## Peptide methionine sulfoxide reductase B1, chloroplastic (MSRB1), Oryza sativa

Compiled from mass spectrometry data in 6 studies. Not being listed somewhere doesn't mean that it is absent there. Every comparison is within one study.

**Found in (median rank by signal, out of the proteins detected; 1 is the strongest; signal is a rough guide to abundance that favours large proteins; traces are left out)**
- leaf (Oryza sativa with Magnaporthe oryzae)  rank 1200 of 2300 (1 study)
- seedling  rank 2000 of 4200 (1 study)
- leaf  rank 2400 of 6200 (5 studies, 430 to 3600)